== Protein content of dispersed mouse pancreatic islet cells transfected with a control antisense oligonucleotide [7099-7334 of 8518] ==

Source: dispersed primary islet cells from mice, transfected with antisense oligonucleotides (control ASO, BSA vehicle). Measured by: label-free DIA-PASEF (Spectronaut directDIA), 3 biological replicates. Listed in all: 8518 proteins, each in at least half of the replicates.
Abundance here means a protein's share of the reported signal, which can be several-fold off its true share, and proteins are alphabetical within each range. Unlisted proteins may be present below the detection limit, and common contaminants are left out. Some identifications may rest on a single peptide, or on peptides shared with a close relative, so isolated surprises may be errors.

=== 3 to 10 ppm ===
Abhd3 (Phospholipase ABHD3) [Q91ZH7]; Abhd4 ((Lyso)-N-acylphosphatidylethanolamine lipase) [Q8VD66]; Adam15 (Disintegrin and metalloproteinase domain-containing protein 15) [O88839]; Ambra1 (Activating molecule in BECN1-regulated autophagy protein 1) [A2AH22]; Amigo1 (Amphoterin-induced protein 1) [Q80ZD8]; Ap1ar (Adaptor-related protein complex 1 associated regulatory protein) [A0A0G2JG85]; Apbb2 (Amyloid beta precursor protein binding family B member 2) [Q9DBR4]; Arhgef10l (Rho guanine nucleotide exchange factor 10-like protein) [A2AWP8]; Arhgef6 (Rho guanine nucleotide exchange factor 6) [Q8K4I3]; Arl14ep (ARL14 effector protein) [Q8BIX3]; Asb13 (Ankyrin repeat and SOCS box protein 13) [Q8VBX0]; Asdurf (Asnsd1 upstream reading frame) [A0A494BB10]; Atg10 (Ubiquitin-like-conjugating enzyme ATG10) [Q8R1P4]; Atp11a (Phospholipid-transporting ATPase) [E9Q3G7]; Atp13a2 (Polyamine-transporting ATPase 13A2) [Q9CTG6].
Atp4a (Potassium-transporting ATPase alpha chain 1) [Q64436]; Aven (Cell death regulator Aven) [Q9D9K3]; B3galt2 (Beta-1,3-galactosyltransferase 2) [O54905]; B9d2 (B9 domain-containing protein 2) [Q3UK10]; Banp (Protein BANP) [Q8VBU8]; Baz2b (Bromodomain adjacent to zinc finger domain protein 2B) [A2AUY4]; Bcas2 (Pre-mRNA-splicing factor SPF27) [Q9D287]; Bcl9 (B-cell CLL/lymphoma 9 protein) [Q9D219]; Bicral (BRD4-interacting chromatin-remodeling complex-associated protein-like) [Q8CHH5]; Bin3 (Bridging integrator 3) [Q9JI08]; Bloc1s4 (Biogenesis of lysosome-related organelles complex 1 subunit 4) [Q8VED2]; Bnip3 (BCL2/adenovirus E1B 19 kDa protein-interacting protein 3) [O55003]; Bola3 (BolA-like protein 3) [Q8CEI1]; Ca2 (Carbonic anhydrase 2) [P00920]; Cacnb3 (Voltage-dependent L-type calcium channel subunit beta-3) [P54285].
Camk1d (Calcium/calmodulin-dependent protein kinase type 1D) [Q8BW96]; Caskin1 (Caskin-1) [Q6P9K8]; Casp1 (Caspase-1) [P29452]; Ccdc126 (Coiled-coil domain-containing protein 126) [Q8BIS8]; Ccdc18 (Coiled-coil domain-containing protein 18) [Q640L5]; Ccnt2 (Cyclin-T2) [Q7TQK0]; Ccsap (Centriole, cilia and spindle-associated protein) [Q8QZT2]; Cd68 (Macrosialin) [P31996]; Cdk1 (Cyclin-dependent kinase 1) [P11440]; Chml (Rab proteins geranylgeranyltransferase component A 2) [Q9QZD5]; Ciz1 (CDKN1A interacting zinc finger protein 1) [A2AN61]; Cldnd1 (Claudin domain-containing protein 1) [Q9CQX5]; Clip3 (CAP-Gly domain-containing linker protein 3) [B9EHT4]; Clk3 (Dual specificity protein kinase CLK3) [O35492]; Cnn1 (Calponin-1) [Q08091].
Col4a1 (Collagen alpha-1(IV) chain) [P02463]; Coro1a (Coronin-1A) [O89053]; Cpeb1 (Cytoplasmic polyadenylation element-binding protein 1) [P70166]; Cpne2 (Copine-2) [P59108]; Cuedc1 (CUE domain-containing protein 1) [Q8R3V6]; Cyb561d1 (Probable transmembrane reductase CYB561D1) [A2AE42]; Cygb (Cytoglobin) [Q9CX80]; Cyth1 (Cytohesin-1) [Q9QX11]; Dapk3 (Death-associated protein kinase 3) [O54784]; Dcaf10 (DDB1- and CUL4-associated factor 10) [A2AKB9]; Dclk1 (Serine/threonine-protein kinase DCLK1) [Q9JLM8]; Ddx25 (ATP-dependent RNA helicase DDX25) [Q9QY15]; Ddx60 (DExD/H box helicase 60) [E9PZQ1]; Desi1 (Desumoylating isopeptidase 1) [Q9CQT7]; Det1 (DET1 homolog) [Q9D0A0].
Dgcr2 (Integral membrane protein DGCR2/IDD) [P98154]; Dmac2 (Distal membrane-arm assembly complex protein 2) [Q9D7K5]; Dnajc16 (DnaJ homolog subfamily C member 16) [Q80TN4]; Dynll1 (Dynein light chain 1, cytoplasmic) [P63168]; Eef2k (Eukaryotic elongation factor 2 kinase) [O08796]; Elovl2 (Very long chain fatty acid elongase 2) [Q9JLJ4]; Entpd1 (Ectonucleoside triphosphate diphosphohydrolase 1) [P55772]; Eral1 (GTPase Era, mitochondrial) [Q9CZU4]; Erf (ETS domain-containing transcription factor ERF) [P70459]; Evi5l (Ecotropic viral integration site 5 like) [H3BKQ3]; Exph5 (Exophilin-5) [Q0VAV2]; Fbn1 (Fibrillin-1) [Q61554]; Fgd4 (FYVE, RhoGEF and PH domain-containing protein 4) [Q91ZT5]; Fiz1 (Flt3-interacting zinc finger protein 1) [Q9WTJ4]; Foxred2 (FAD-dependent oxidoreductase domain-containing protein 2) [Q3USW5].
Galnt10 (Polypeptide N-acetylgalactosaminyltransferase 10) [Q6P9S7]; Gas2l1 (GAS2-like protein 1) [Q8JZP9]; Gle1 (mRNA export factor GLE1) [Q8R322]; Gm28042 (Phospholipase A2) [B7ZCM9]; Gpalpp1 (GPALPP motifs-containing protein 1) [Q69ZC8]; Gprc5a (Retinoic acid-induced protein 3) [Q8BHL4]; Gramd4 (GRAM domain-containing protein 4) [Q8CB44]; Gtf2a2 (Transcription initiation factor IIA subunit 2) [Q80ZM7]; Hkdc1 (Hexokinase HKDC1) [Q91W97]; Hps1 (BLOC-3 complex member HPS1) [O08983]; Htra1 (Serine protease HTRA1) [Q9R118]; Ighmbp2 (Immunoglobulin mu DNA binding protein 2) [A0A0B4J1E3]; Iigp1 (Interferon-inducible GTPase 1) [Q9QZ85]; Il6st (Interleukin-6 receptor subunit beta) [Q00560]; Inmt (Indolethylamine N-methyltransferase) [P40936].
Inpp5e (Phosphatidylinositol polyphosphate 5-phosphatase type IV) [Q9JII1]; Irgm2 (Immunity-related GTPase family M protein 2) [A0A140LIF8]; Itga7 (Integrin alpha 7) [G3X9Q1]; Itgb6 (Integrin beta-6) [Q9Z0T9]; Jund (Transcription factor JunD) [P15066]; Kank1 (KN motif and ankyrin repeat domains 1) [E9Q238]; Kcnmb2 (Calcium-activated potassium channel subunit beta-2) [Q9CZM9]; Kctd7 (BTB/POZ domain-containing protein KCTD7) [Q8BJK1]; Klhdc9 (Kelch domain-containing protein 9) [Q3USL1]; Klhl15 (Kelch-like protein 15) [A2AAX3]; Lad1 (Ladinin-1) [P57016]; Lage3 (EKC/KEOPS complex subunit Lage3) [Q9CR70]; Ldlrap1 (Low density lipoprotein receptor adapter protein 1) [Q8C142]; Lgals9 (Galectin-9) [O08573]; Lifr (Leukemia inhibitory factor receptor) [P42703].
Lpin2 (Phosphatidate phosphatase LPIN2) [Q99PI5]; Lrp8 (Low-density lipoprotein receptor-related protein 8) [Q924X6]; Lsm1 (U6 snRNA-associated Sm-like protein LSm1) [Q8VC85]; Mapkapk3 (MAP kinase-activated protein kinase 3) [Q3UMW7]; Maskbp3 (Multiple ankyrin repeats single KH domain binding protein 3) [F6RUI8]; Mbtps2 (Membrane-bound transcription factor site-2 protease) [Q8CHX6]; Med13 (Mediator of RNA polymerase II transcription subunit 13) [Q5SWW4]; Mettl14 (N(6)-adenosine-methyltransferase non-catalytic subunit METTL14) [Q3UIK4]; Mettl15 (12S rRNA N(4)-cytidine methyltransferase METTL15) [Q9DCL4]; Mid2 (Probable E3 ubiquitin-protein ligase MID2) [Q9QUS6]; Mob3a (MOB kinase activator 3A) [Q8BSU7]; Mob3c (MOB kinase activator 3C) [Q8BJG4]; Mpg (DNA-3-methyladenine glycosylase) [Q04841]; Mrm3 (rRNA methyltransferase 3, mitochondrial) [Q5ND52]; Mrpl42 (Large ribosomal subunit protein mL42) [Q9CPV3].
Msantd4 (Myb/SANT-like DNA-binding domain-containing protein 4) [Q91YU3]; Mtfp1 (Mitochondrial fission process protein 1) [Q9CRB8]; Mtmr11 (Myotubularin-related protein 11) [Q3V1L6]; Mto1 (5-taurinomethyluridine-[tRNA] synthase subunit MTO1, mitochondrial) [Q923Z3]; N4bp2l2 (NEDD4-binding protein 2-like 2) [Q8JZS6]; Naa12 (N-terminal amino-acid N(alpha)-acetyltransferase NatA) [Q9CQX6]; Naa38 (N-alpha-acetyltransferase 38, NatC auxiliary subunit) [Q9D2U5]; Naf1 (H/ACA ribonucleoprotein complex non-core subunit NAF1) [Q3UMQ8]; Nanp (N-acylneuraminate-9-phosphatase) [Q9CPT3]; Ndufa4l2 (NADH dehydrogenase [ubiquinone] 1 alpha subcomplex subunit 4-like 2) [Q4FZG9]; Nes (Nestin) [Q6P5H2]; Ngrn (Neugrin) [Q99KS2]; Nmnat1 (Nicotinamide/nicotinic acid mononucleotide adenylyltransferase 1) [Q9EPA7]; Nr2c2ap (Nuclear receptor 2C2-associated protein) [Q3TV70]; Nsrp1 (Nuclear speckle splicing regulatory protein 1) [Q5NCR9].
Nudt18 (8-oxo-dGDP phosphatase NUDT18) [Q3U2V3]; Orc2 (Origin recognition complex subunit 2) [Q60862]; Oscp1 (Protein OSCP1) [Q8BHW2]; Otud5 (OTU domain-containing protein 5) [Q3U2S4]; Otud7a (OTU domain-containing protein 7A) [Q8R554]; Pakap (PALM2-AKAP2 fusion protein) [O54931]; Papolg (Poly(A) polymerase gamma) [Q6PCL9]; Pcdhga10 (Protocadherin gamma A10) [Q91XY9]; Plaur (Urokinase plasminogen activator surface receptor) [P35456]; Pnisr (Arginine/serine-rich protein PNISR) [A2AJT4]; Pnkd (Probable thioesterase PNKD) [Q69ZP3]; Polg (DNA polymerase subunit gamma-1) [P54099]; Polr2m (DNA-directed RNA polymerase II subunit GRINL1A) [Q6P6I6]; Polr3e (DNA-directed RNA polymerase III subunit RPC5) [Q9CZT4]; Polr3h (DNA-directed RNA polymerase III subunit RPC8) [Q9D2C6].
Prdm10 (PR domain zinc finger protein 10) [Q3UTQ7]; Proc (Vitamin K-dependent protein C) [P33587]; Pros1 (Vitamin K-dependent protein S) [Q08761]; Prox1 (Prospero homeobox protein 1) [P48437]; Psd (PH and SEC7 domain-containing protein 1) [Q5DTT2]; Psme3ip1 (PSME3-interacting protein) [Q91WE2]; Pus7l (Pseudouridylate synthase PUS7L) [Q8CE46]; Q9DAY5 (UPF0669 protein C6orf120 homolog); Rab11fip2 (Rab11 family-interacting protein 2) [G3XA57]; Rab39a (Ras-related protein Rab-39A) [Q8BHD0]; Rbp1 (Retinol-binding protein 1) [Q00915]; Rcbtb2 (RCC1 and BTB domain-containing protein 2) [Q99LJ7]; Rdh16f1 (RDH16 family member 1) [E9Q9P8]; Relt (Tumor necrosis factor receptor superfamily member 19L) [Q8BX43]; Rnf149 (E3 ubiquitin-protein ligase RNF149) [Q3U2C5].
Rnf41 (E3 ubiquitin-protein ligase NRDP1) [Q8BH75]; Rnpepl1 (Aminopeptidase RNPEPL1) [G5E872]; Rps19bp1 (Active regulator of SIRT1) [Q8C6B9]; Rreb1 (Ras-responsive element-binding protein 1) [Q3UH06]; Scmh1 (Polycomb protein SCMH1) [Q8K214]; Sdad1 (Protein SDA1 homolog) [Q80UZ2]; Sema3e (Semaphorin-3E) [P70275]; Sema4a (Semaphorin-4A) [Q62178]; Senp6 (Sentrin-specific protease 6) [Q6P7W0]; Serinc5 (Serine incorporator 5) [Q8BHJ6]; Setdb1 (Histone-lysine N-methyltransferase SETDB1) [O88974]; Sgms1 (Phosphatidylcholine:ceramide cholinephosphotransferase 1) [Q8VCQ6]; Shisal2b (Protein shisa-like-2B) [Q9D1Y9]; Sirt7 (NAD-dependent protein deacetylase sirtuin-7) [Q8BKJ9]; Slc2a8 (Solute carrier family 2, facilitated glucose transporter member 8) [Q9JIF3].
Slc35d1 (Nucleotide sugar transporter SLC35D1) [A2AKQ0]; Slc35e2a (Solute carrier family 35 member E2A) [Q8C811]; Slc41a1 (Solute carrier family 41 member 1) [Q8BJA2]; Smad5 (Mothers against decapentaplegic homolog 5) [P97454]; Smim26 (Gene model 561, (NCBI)) [Q3V460]; Smyd4 (Protein-lysine N-methyltransferase SMYD4) [Q8BTK5]; Snca (Alpha-synuclein) [O55042]; Sntg1 (Gamma-1-syntrophin) [Q925E1]; Snx11 (Sorting nexin-11) [Q91WL6]; Spc25 (Kinetochore protein Spc25) [Q3UA16]; Spire1 (Spire type actin nucleation factor 1) [A0A5H1ZRL1]; Srgap1 (SLIT-ROBO Rho GTPase-activating protein 1) [Q91Z69]; Srxn1 (Sulfiredoxin-1) [Q9D975]; Ssh1 (Protein phosphatase Slingshot homolog 1) [Q76I79]; Sstr3 (Somatostatin receptor type 3) [P30935].
St3gal4 (CMP-N-acetylneuraminate-beta-galactosamide-alpha-2,3-sialyltransferase 4) [Q91Y74]; Steep1 (STING ER exit protein) [Q8VDP2]; Stxbp4 (Syntaxin-binding protein 4) [Q9WV89]; Suds3 (Sin3 histone deacetylase corepressor complex component SDS3) [Q8BR65]; Sult1b1 (Sulfotransferase 1B1) [Q9QWG7]; Svop (Synaptic vesicle 2-related protein) [Q8BFT9]; Tjp3 (Tight junction protein 3) [Q921G9]; Tmem134 (Transmembrane protein 134) [Q8R0J4]; Tmem184c (Transmembrane protein 184C) [Q3TPR7]; Tmem38b (Trimeric intracellular cation channel type B) [Q9DAV9]; Tmigd3 (Transmembrane domain-containing protein TMIGD3) [G3X8R9]; Tmtc2 (Protein O-mannosyl-transferase TMTC2) [Q56A06]; Tnfrsf1a (Tumor necrosis factor receptor superfamily member 1A) [P25118]; Tnk2 (Activated CDC42 kinase 1) [O54967]; Top2a (DNA topoisomerase 2-alpha) [Q01320].
Trak1 (Trafficking protein, kinesin binding 1) [A0A5F8MPD8]; Trim41 (E3 ubiquitin-protein ligase TRIM41) [Q5NCC3]; Tsen2 (tRNA-splicing endonuclease subunit Sen2) [Q6P7W5]; Tspyl1 (Testis-specific Y-encoded-like protein 1) [O88852]; Ttc9 (Tetratricopeptide repeat protein 9A) [Q3V038]; Ttc9c (Tetratricopeptide repeat protein 9C) [Q810A3]; Ubac2 (Ubiquitin-associated domain-containing protein 2) [Q8R1K1]; Ubl3 (Ubiquitin-like protein 3) [Q9Z2M6]; Ubox5 (RING finger protein 37) [Q925F4]; Ucn3 (Urocortin-3) [Q924A4]; Utp14a (U3 small nucleolar RNA-associated protein 14 homolog A) [Q640M1]; Vezt (Vezatin) [Q3ZK22]; Vma22 (Vacuolar ATPase assembly protein VMA22) [Q8VE99]; Vwde (von Willebrand factor D and EGF domains) [A0A0N4SVZ4]; Wdr73 (Integrator complex assembly factor WDR73) [Q9CWR1].
Xrcc4 (X-ray repair complementing defective repair in Chinese hamster cells 4) [A0A0R4J024]; Zbtb2 (Zinc finger and BTB domain containing 2) [Q3V3W4]; Zcchc2 (Zinc finger CCHC domain-containing protein 2) [Q69ZB8]; Zcchc9 (Zinc finger CCHC domain-containing protein 9) [Q8R1J3]; Zfp362 (Zinc finger protein 362) [B1ASA5]; Zfp729b (AA987161 protein) [Q80VN4]; Zfx (Zinc finger X-chromosomal protein) [P17012]; Zkscan1 (Zinc finger protein with KRAB and SCAN domains 1) [Q8BGS3]; Zkscan16 (Zinc finger with KRAB and SCAN domains 16) [A2ALW2]; Znf280d (Zinc finger protein 280D) [Q68FE8]; Znf451 (E3 SUMO-protein ligase ZNF451) [Q8C0P7].